Title: Epg5 (Ectopic P granules protein 5 homolog) in Mus musculus

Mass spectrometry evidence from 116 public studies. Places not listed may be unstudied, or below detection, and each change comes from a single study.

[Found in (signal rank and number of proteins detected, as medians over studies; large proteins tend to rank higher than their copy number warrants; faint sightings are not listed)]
reticulocytes [rank 930 of 2500 (1 study)]
late 2-cell embryo [rank 1900 of 5200 (2 studies, 1300 to 2500)]
late 1-cell embryo [rank 2000 of 5200 (2 studies, 1400 to 2500)]
striatum [rank 2300 of 7000 (2 studies, 2000 to 2600)]
MII oocytes [rank 2000 of 5200 (2 studies, 1700 to 2400)]
mini-oocytes [rank 2300 of 6000 (1 study)]
primary neurons [rank 2900 of 9200 (1 study)]
retina [rank 2900 of 7300 (1 study)]
hippocampal neurons [rank 3000 of 7300 (2 studies, 2000 to 4100)]
activated B cells [rank 3200 of 7800 (2 studies, 2800 to 3700)]
full-grown oocytes [rank 2200 of 3800 (2 studies, 2100 to 2400)]
mast cells [rank 3000 of 6600 (1 study)]
thalamus [rank 3500 of 8800 (1 study)]
pancreatic islets [rank 3500 of 8500 (2 studies, 2300 to 4700)]
B cells [rank 3200 of 7000 (2 studies, 2400 to 4100)]
cerebral cortex [rank 3200 of 6600 (3 studies, 2000 to 3500)]
nucleus accumbens [rank 3000 of 5400 (1 study)]
midbrain [rank 2900 of 5100 (1 study)]
oocytes [rank 2800 of 4700 (2 studies, 2000 to 3600)]
bone marrow-derived macrophages [rank 3600 of 8000 (2 studies, 2600 to 4700)]
brain [rank 3400 of 6600 (17 studies, middle half 3100 to 4300)]
RAW264.7 cells [rank 3000 of 5100 (2 studies, 2500 to 3500)]
cortical neurons [rank 4000 of 8600 (1 study)]
round spermatids [rank 3600 of 7000 (1 study)]
Hepa 1-6 cells [rank 3900 of 7800 (1 study)]
hippocampus [rank 3700 of 6800 (7 studies, 2500 to 4200)]
embryo head [rank 3800 of 7400 (1 study)]
C2C12 cells [rank 3800 of 7200 (1 study)]
cortex [rank 3700 of 6700 (1 study)]
MIN6 cells [rank 4200 of 8300 (1 study)]
dentate gyrus [rank 3100 of 4700 (1 study)]
embryonic fibroblasts [rank 4200 of 8000 (4 studies, 2200 to 4700)]
immortalized bone marrow-derived macrophages [rank 3300 of 5100 (1 study)]
liver [rank 3900 of 6800 (16 studies, middle half 3100 to 4400)]
Th2 cells [rank 4000 of 7200 (2 studies, 3800 to 4100)]
prefrontal cortex [rank 3700 of 6200 (3 studies, 3300 to 4100)]
cortical neurons (Mus musculus with West Nile virus) [rank 3300 of 4800 (1 study)]
cortical GFP-negative cells [rank 3300 of 4700 (1 study)]
IMG microglial cells [rank 4300 of 8100 (1 study)]
colon epithelial cells [rank 3800 of 6200 (2 studies, 3000 to 4600)]
kidney [rank 4700 of 9200 (2 studies, 4300 to 5200)]
spleen [rank 4400 of 7800 (2 studies, 4000 to 4700)]
bone marrow [rank 4300 of 7600 (2 studies, 3900 to 4800)]
lymph node T cells [rank 4200 of 7000 (1 study)]
lung fibroblasts [rank 4200 of 7100 (1 study)]
spermatogonia [rank 4300 of 7300 (1 study)]
MH22a cells [rank 4100 of 6300 (1 study)]
podocytes [rank 4500 of 7400 (1 study)]
spermatocytes [rank 4400 of 7000 (1 study)]
blood progenitor cells [rank 4800 of 8300 (1 study)]
ML-1 cells [rank 4400 of 7000 (1 study)]
spinal cord macrophages [rank 4900 of 8400 (1 study)]
MutuDC cells [rank 4400 of 6400 (1 study)]
testis [rank 5000 of 8600 (3 studies, 3700 to 5300)]
CD4+ T cells [rank 4600 of 7100 (2 studies, 4300 to 4900)]
pancreas [rank 4900 of 7900 (1 study)]
lung [rank 5300 of 9100 (3 studies, 3500 to 5800)]
fibroblasts [rank 5000 of 7900 (1 study)]
subcutaneous adipose tissue [rank 5400 of 8700 (1 study)]
visceral adipose tissue [rank 5500 of 8700 (1 study)]
glomeruli [rank 6500 of 9700 (1 study)]

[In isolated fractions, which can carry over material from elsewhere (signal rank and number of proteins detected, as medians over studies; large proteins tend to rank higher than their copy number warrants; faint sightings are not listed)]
cerebral cortex, synaptoneurosomes [rank 1900 of 8600 (1 study)]

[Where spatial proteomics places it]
cytoplasm [liver]

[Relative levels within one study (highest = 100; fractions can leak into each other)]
MII oocytes 100, late 2-cell embryo 92, late 1-cell embryo 87, 4-cell embryo 85, down to blastocyst 45
heart 100, brain 15, bone marrow 15, liver 15, down to large intestine 6

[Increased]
Ctu1 knockout vs control, both with 50 nM rapamycin [mouse EPP2 pancreatic cancer cells with doxycycline-induced Cas9]: 1.8× (n=5)
Elp3 knockout vs control, both with 50 nM rapamycin [mouse EPP2 pancreatic cancer cells with doxycycline-induced Cas9]: 1.8× (n=5)
50 nM rapamycin (40 h) vs DMSO in Ctu1 knockout cells [mouse EPP2 pancreatic cancer cells with doxycycline-induced Cas9]: 1.6× (n=5)
liver-specific Lonp1 knockout vs wild type [liver of mice]: 1.9× (n=3)
hepatocyte-specific Atg7 knockout vs control [cytoplasmic fraction of livers from 3-month-old C57BL/6 mice]: 3.8×
hepatocyte Atg7 knockout with p62 S351A vs control [cytoplasmic fraction of livers from 3-month-old C57BL/6 mice]: 2.8×
hepatocyte Atg7 knockout with p62 T352A vs control [cytoplasmic fraction of livers from 3-month-old C57BL/6 mice]: 2.3×
IgE and IL-4 vs untreated [cultured primary mouse mast cells]: 1.6× (n=4)
postnatal day 15 vs day 10 [oocytes isolated from mouse ovaries]: 2.7× (n=6)
beta-cell Vps41 knockout vs floxed control [pancreatic islets of female mice]: 3.6× (n=3)

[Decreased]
Zbed6 knockout vs wild type [C2C12 mouse myoblast cells]: 1.6×
Acly shRNA knockdown vs control [mouse C3H10T1/2 cells]: 1.9× (n=3)
CMTR1 conditional knockout (Emx1-Cre) vs wild type [hippocampus of 10-week-old male mice]: 1.3× (n=4)
liver-specific Uox knockout vs control [kidney of mice with hepatocyte-specific Uox deletion and control mice]: 1.6× (n=6)
CDAHFD vs regular chow [liver of mice]: 1.8× (n=6)
p62 T352A knock-in vs p62 wild type, both with hepatocyte Atg7 knockout [cytoplasmic fraction of livers from 3-month-old C57BL/6 mice]: 1.8×
GCN2iB vs DMSO, in normal arginine medium [mouse MBEC4 brain microvascular endothelial cells]: 1.7× (n=3)
morula vs 8-cell embryo [mouse oocytes and preimplantation embryos]: 1.5× (n=3)

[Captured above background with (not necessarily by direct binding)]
TMEM192-3xHA anti-HA LysoIP vs untagged background, cells expressing human APOE3 [anti-HA lysosome immunoprecipitates from mouse Neuro-2a neuroblastoma cells]: 570× (n=3)

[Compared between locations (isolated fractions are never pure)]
kidney vs brain [Mus musculus]: 1.6× lower (n=2)
liver vs brain [Mus musculus]: 1.4× lower (n=2)